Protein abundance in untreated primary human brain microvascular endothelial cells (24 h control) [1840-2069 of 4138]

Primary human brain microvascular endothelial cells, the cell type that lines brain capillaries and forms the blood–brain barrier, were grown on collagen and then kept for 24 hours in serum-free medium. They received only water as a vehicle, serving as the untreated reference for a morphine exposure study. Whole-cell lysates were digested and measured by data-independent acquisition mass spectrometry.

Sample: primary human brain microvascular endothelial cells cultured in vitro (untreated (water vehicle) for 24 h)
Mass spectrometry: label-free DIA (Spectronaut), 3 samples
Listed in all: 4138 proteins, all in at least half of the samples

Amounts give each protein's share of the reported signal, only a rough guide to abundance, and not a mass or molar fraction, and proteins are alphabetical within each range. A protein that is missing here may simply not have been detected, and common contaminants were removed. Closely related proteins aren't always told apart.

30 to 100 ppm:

| Gene name | Name |
| --- | --- |
| AAK1 | AP2-associated protein kinase 1 |
| AARSD1 | Alanyl-tRNA editing protein Aarsd1 |
| AASDHPPT | L-aminoadipate-semialdehyde dehydrogenase-phosphopantetheinyl transferase |
| ABCF2 | ATP-binding cassette sub-family F member 2 |
| ACOT8 | Acyl-coenzyme A thioesterase 8 |
| ACSS2 | Acetyl-coenzyme A synthetase, cytoplasmic |
| ADGRL4 | Adhesion G protein-coupled receptor L4 |
| ANP32E | Acidic leucine-rich nuclear phosphoprotein 32 family member E |
| AP3D1 | AP-3 complex subunit delta-1 |
| APLP2 | Amyloid beta precursor like protein 2 |
| APOL2 | Apolipoprotein L2 |
| APPL1 | DCC-interacting protein 13-alpha |
| ARF5 | ADP-ribosylation factor 5 |
| ARGLU1 | Arginine and glutamate-rich protein 1 |
| ARHGAP29 | Rho GTPase-activating protein 29 |
| ARMC8 | Armadillo repeat-containing protein 8 |
| ATG3 | Ubiquitin-like-conjugating enzyme ATG3 |
| ATP6V1E1 | V-type proton ATPase subunit E 1 |
| ATXN10 | Ataxin-10 |
| BCCIP | BRCA2 and CDKN1A-interacting protein |
| BID | BH3-interacting domain death agonist |
| BLVRB | Flavin reductase (NADPH) |
| BTF3L4 | Transcription factor BTF3 homolog 4 |
| C11orf68 | UPF0696 protein C11orf68 |
| CBFB | Core-binding factor subunit beta |
| CD2AP | CD2-associated protein |
| CD47 | Leukocyte surface antigen CD47 |
| CDC73 | Parafibromin |
| CENPI | Centromere protein I |
| CHD4 | Chromodomain-helicase-DNA-binding protein 4 |
| CHERP | Calcium homeostasis endoplasmic reticulum protein |
| CISD2 | CDGSH iron-sulfur domain-containing protein 2 |
| CLIP1 | CAP-Gly domain-containing linker protein 1 |
| CPPED1 | Serine/threonine-protein phosphatase CPPED1 |
| CPSF2 | Cleavage and polyadenylation specificity factor subunit 2 |
| CRKL | Crk-like protein |
| CSNK1A1 | Casein kinase I isoform alpha |
| CSTF3 | Cleavage stimulation factor subunit 3 |
| CTNNBL1 | Beta-catenin-like protein 1 |
| CUL2 | Cullin-2 |
| CUL5 | Cullin-5 |
| DARS2 | Aspartate--tRNA ligase, mitochondrial |
| DCTPP1 | dCTP pyrophosphatase 1 |
| DCUN1D5 | DCN1-like protein 5 |
| DERL1 | Derlin-1 |
| DHX29 | ATP-dependent RNA helicase DHX29 |
| DIP2B | Disco-interacting protein 2 homolog B |
| DNAJC2 | DnaJ homolog subfamily C member 2 |
| DNPH1 | 5-hydroxymethyl-dUMP N-hydrolase |
| DPP9 | Dipeptidyl peptidase 9 |
| DR1 | Protein Dr1 |
| DTD1 | D-aminoacyl-tRNA deacylase 1 |
| EEF1E1 | Eukaryotic translation elongation factor 1 epsilon-1 |
| EIF2B1 | Translation initiation factor eIF2B subunit alpha |
| ELAC2 | Zinc phosphodiesterase ELAC protein 2 |
| EML3 | Echinoderm microtubule-associated protein-like 3 |
| ENO2 | Gamma-enolase |
| ENSA | Alpha-endosulfine |
| EXOC1 | Exocyst complex component 1 |
| FAM114A1 | Protein NOXP20 |
| FAM98B | Protein FAM98B |
| FKBP2 | Peptidyl-prolyl cis-trans isomerase FKBP2 |
| FKBP8 | Peptidyl-prolyl cis-trans isomerase FKBP8 |
| FNDC3B | Fibronectin type III domain-containing protein 3B |
| GALNT7 | N-acetylgalactosaminyltransferase 7 |
| GAR1 | H/ACA ribonucleoprotein complex subunit 1 |
| GATAD2A | Transcriptional repressor p66-alpha |
| GATD3 | Glutamine amidotransferase-like class 1 domain-containing protein 3, mitochondrial |
| GGCT | Gamma-glutamylcyclotransferase |
| GIGYF2 | GRB10-interacting GYF protein 2 |
| GUK1 | Guanylate kinase |
| GYS1 | Glycogen [starch] synthase, muscle |
| HDGFL2 | Hepatoma-derived growth factor-related protein 2 |
| HGH1 | Protein HGH1 homolog |
| HMGA2 | High mobility group protein HMGI-C |
| HS1BP3 | HCLS1-binding protein 3 |
| HSPBP1 | Hsp70-binding protein 1 |
| HTRA2 | Serine protease HTRA2, mitochondrial |
| IDI1 | Isopentenyl-diphosphate Delta-isomerase 1 |
| IK | Protein Red |
| IKBKG | NF-kappa-B essential modulator |
| IL6ST | Interleukin-6 receptor subunit beta |
| ILKAP | Integrin-linked kinase-associated serine/threonine phosphatase 2C |
| ILVBL | 2-hydroxyacyl-CoA lyase 2 |
| ITGB5 | Integrin beta-5 |
| ITPRID2 | Protein ITPRID2 |
| IVD | Isovaleryl-CoA dehydrogenase, mitochondrial |
| KYAT1/CCDC138 | Kynurenine--oxoglutarate transaminase 1 |
| LDLR | Low-density lipoprotein receptor |
| LUC7L | Putative RNA-binding protein Luc7-like 1 |
| LZIC | Protein LZIC |
| MAN2B1 | Lysosomal alpha-mannosidase |
| MCTS1 | Malignant T-cell-amplified sequence 1 |
| MEMO1 | Protein MEMO1 |
| MOB1B/MOB1A | MOB kinase activator 1B |
| MPRIP | Myosin phosphatase Rho-interacting protein |
| MRPL11 | Large ribosomal subunit protein uL11m |
| MRPL50 | Large ribosomal subunit protein mL50 |
| MRPL58 | Large ribosomal subunit protein mL62 |
| MRPL9 | Large ribosomal subunit protein bL9m |
| MRPS27 | Small ribosomal subunit protein mS27 |
| MRPS34 | Small ribosomal subunit protein mS34 |
| MSH2 | DNA mismatch repair protein Msh2 |
| MTAP | S-methyl-5'-thioadenosine phosphorylase |
| MTX1 | Metaxin-1 |
| MYCBP | c-Myc-binding protein |
| NAPRT | Nicotinate phosphoribosyltransferase |
| NDRG1 | Protein NDRG1 |
| NDUFB8 | NADH dehydrogenase [ubiquinone] 1 beta subcomplex subunit 8, mitochondrial |
| NDUFS7 | NADH dehydrogenase [ubiquinone] iron-sulfur protein 7, mitochondrial |
| NDUFS8 | NADH dehydrogenase [ubiquinone] iron-sulfur protein 8, mitochondrial |
| NEK9 | Serine/threonine-protein kinase Nek9 |
| NFKB1 | Nuclear factor NF-kappa-B p105 subunit |
| NHERF1 | Na(+)/H(+) exchange regulatory cofactor NHE-RF1 |
| NIT1 | Deaminated glutathione amidase |
| NPC1 | NPC intracellular cholesterol transporter 1 |
| NUBP2 | Cytosolic Fe-S cluster assembly factor NUBP2 |
| NUCB2 | Nucleobindin-2 |
| NUDT16 | U8 snoRNA-decapping enzyme |
| NUP35 | Nucleoporin NUP35 |
| NUP37 | Nucleoporin Nup37 |
| NUP43 | Nucleoporin Nup43 |
| NUP50 | Nuclear pore complex protein Nup50 |
| NUP54 | Nucleoporin p54 |
| NXF1 | Nuclear RNA export factor 1 |
| P3H4 | Endoplasmic reticulum protein SC65 |
| PALLD | Palladin |
| PAPSS1 | Bifunctional 3'-phosphoadenosine 5'-phosphosulfate synthase 1 |
| PBDC1 | Protein PBDC1 |
| PCDH1 | Protocadherin-1 |
| PDE12 | 2',5'-phosphodiesterase 12 |
| PDLIM2 | PDZ and LIM domain protein 2 |
| PDPR | Pyruvate dehydrogenase phosphatase regulatory subunit, mitochondrial |
| PELP1 | Proline-, glutamic acid- and leucine-rich protein 1 |
| PFDN5 | Prefoldin subunit 5 |
| PGM1 | Phosphoglucomutase-1 |
| PKN2 | Serine/threonine-protein kinase N2 |
| PLP2 | Proteolipid protein 2 |
| PNPLA6 | Patatin-like phospholipase domain-containing protein 6 |
| PNPO | Pyridoxine-5'-phosphate oxidase |
| POLDIP2 | Polymerase delta-interacting protein 2 |
| POLDIP3 | Polymerase delta-interacting protein 3 |
| PPAT | Amidophosphoribosyltransferase |
| PPID | Peptidyl-prolyl cis-trans isomerase D |
| PPIH | Peptidyl-prolyl cis-trans isomerase H |
| PRAF2 | PRA1 family protein 2 |
| PRKACA | cAMP-dependent protein kinase catalytic subunit alpha |
| PRKD2 | Serine/threonine-protein kinase D2 |
| PRKRA | Interferon-inducible double-stranded RNA-dependent protein kinase activator A |
| PSIP1 | PC4 and SFRS1-interacting protein |
| PSMB8 | Proteasome subunit beta type-8 |
| PSMG2 | Proteasome assembly chaperone 2 |
| PUS7 | Pseudouridylate synthase 7 homolog |
| RAB21 | Ras-related protein Rab-21 |
| RAB3GAP2 | Rab3 GTPase-activating protein non-catalytic subunit |
| RAD21 | Double-strand-break repair protein rad21 homolog |
| RAVER1 | Ribonucleoprotein PTB-binding 1 |
| RBM10 | RNA-binding protein 10 |
| RBM17 | Splicing factor 45 |
| RBM27 | RNA-binding protein 27 |
| RBM34 | RNA-binding protein 34 |
| RBM8A | RNA-binding protein 8A |
| RFC4 | Replication factor C subunit 4 |
| RHOG | Rho-related GTP-binding protein RhoG |
| RNF213 | E3 ubiquitin-protein ligase RNF213 |
| RNF40 | E3 ubiquitin-protein ligase BRE1B |
| RPA3 | Replication protein A 14 kDa subunit |
| RPS6KA3 | Ribosomal protein S6 kinase alpha-3 |
| SCARB1 | Scavenger receptor class B member 1 |
| SCFD1 | Sec1 family domain-containing protein 1 |
| SEC62 | Translocation protein SEC62 |
| SH3BP4 | SH3 domain-binding protein 4 |
| SH3GLB2 | Endophilin-B2 |
| SKIC2 | Superkiller complex protein 2 |
| SKIC8 | Superkiller complex protein 8 |
| SLC12A2 | Solute carrier family 12 member 2 |
| SMPD4 | Sphingomyelin phosphodiesterase 4 |
| SNAP29 | Synaptosomal-associated protein 29 |
| SNRPC | U1 small nuclear ribonucleoprotein C |
| SNRPE | Small nuclear ribonucleoprotein E |
| SNW1 | SNW domain-containing protein 1 |
| SNX9 | Sorting nexin-9 |
| SORBS2 | Sorbin and SH3 domain-containing protein 2 |
| SOS1 | Son of sevenless homolog 1 |
| SP100 | Nuclear autoantigen Sp-100 |
| SPR | Sepiapterin reductase |
| STRN | Striatin |
| SUMF2 | Inactive C-alpha-formylglycine-generating enzyme 2 |
| SYNGR2 | Synaptogyrin-2 |
| SYNJ2BP | Synaptojanin-2-binding protein |
| TANC1 | Protein TANC1 |
| TAX1BP3 | Tax1-binding protein 3 |
| TBC1D13 | TBC1 domain family member 13 |
| TBC1D9B | TBC1 domain family member 9B |
| TBCD | Tubulin-specific chaperone D |
| TBL2 | Transducin beta-like protein 2 |
| TCIRG1 | V-type proton ATPase 116 kDa subunit a 3 |
| TGFB1I1 | Transforming growth factor beta-1-induced transcript 1 protein |
| THEM6 | Protein THEM6 |
| TIMM50 | Mitochondrial import inner membrane translocase subunit TIM50 |
| TMED5 | Transmembrane emp24 domain-containing protein 5 |
| TMEM205 | Transmembrane protein 205 |
| TMEM214 | Transmembrane protein 214 |
| TOP2A | DNA topoisomerase 2-alpha |
| TOR1AIP2 | Torsin-1A-interacting protein 2 |
| TPX2 | Targeting protein for Xklp2 |
| TRAPPC5 | Trafficking protein particle complex subunit 5 |
| TRIM21 | E3 ubiquitin-protein ligase TRIM21 |
| TRMT112 | Multifunctional methyltransferase subunit TRM112-like protein |
| TSG101 | Tumor susceptibility gene 101 protein |
| TYMS | Thymidylate synthase |
| UBQLN2 | Ubiquilin-2 |
| UBXN4 | UBX domain-containing protein 4 |
| UFM1 | Ubiquitin-fold modifier 1 |
| UQCRQ | Cytochrome b-c1 complex subunit 8 |
| USP15 | Ubiquitin carboxyl-terminal hydrolase 15 |
| USP47 | Ubiquitin carboxyl-terminal hydrolase 47 |
| VPS16 | Vacuolar protein sorting-associated protein 16 homolog |
| VPS18 | Vacuolar protein sorting-associated protein 18 homolog |
| VPS25 | Vacuolar protein-sorting-associated protein 25 |
| VPS45 | Vacuolar protein sorting-associated protein 45 |
| VPS4A | Vacuolar protein sorting-associated protein 4A |
| WASHC2A | WASH complex subunit 2A |
| WBP11 | WW domain-binding protein 11 |
| WBP2 | WW domain-binding protein 2 |
| WDFY1 | WD repeat and FYVE domain-containing protein 1 |
| WDR43 | WD repeat-containing protein 43 |
| XAB2 | Pre-mRNA-splicing factor SYF1 |
| ZCCHC3 | Zinc finger CCHC domain-containing protein 3 |
| ZNF326 | DBIRD complex subunit ZNF326 |